# Sus scrofa EIF4G3 – Eukaryotic translation initiation factor 4 gamma 3

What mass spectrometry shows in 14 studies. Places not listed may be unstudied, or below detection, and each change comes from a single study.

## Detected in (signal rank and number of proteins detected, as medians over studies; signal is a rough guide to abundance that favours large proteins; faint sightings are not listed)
pancreatic ductal organoids — #1400 of 8300 (1 study)
cerebral cortex — #1200 of 4600 (1 study)
endometrium — #1300 of 5100 (1 study)
anterior pituitary cells — #1900 of 6400 (1 study)
caudate nucleus — #1700 of 5100 (1 study)
skeletal muscle — #1300 of 3000 (1 study)
lung lower lobe — #1400 of 3200 (1 study)
lung upper lobe — #1300 of 2900 (1 study)
proximal colon — #1600 of 3500 (1 study)
stomach fundus — #1500 of 2400 (1 study)
longissimus dorsi muscle — #2200 of 5100 (1 study)
duodenum — #2100 of 3500 (1 study)
distal colon — #2000 of 3200 (1 study)
granulosa cells — #2000 of 3100 (1 study)
cecum — #2300 of 3500 (1 study)
left atrium — #2900 of 5200 (1 study)
right atrium — #3000 of 5200 (1 study)
lung — #3300 of 6100 (1 study)
lung — #2900 of 4600 (1 study)
left ventricle — #3100 of 5000 (1 study)
right ventricle — #3400 of 5000 (1 study)
liver — #3600 of 5600 (1 study)
pancreas — #4000 of 6900 (1 study)